Danio rerio Periplakin (ppl)

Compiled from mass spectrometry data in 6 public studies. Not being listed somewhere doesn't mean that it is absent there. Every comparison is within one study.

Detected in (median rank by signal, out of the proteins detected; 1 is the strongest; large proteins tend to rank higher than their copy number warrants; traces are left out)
sperm — #87 of 4700 (1 study)
larval trunk — #480 of 5700 (1 study)
embryo — #290 of 1000 (2 studies, 260 to 330)
eye — #650 of 2700 (1 study)
atrium — #1300 of 5300 (1 study)
ventricle — #1700 of 5000 (1 study)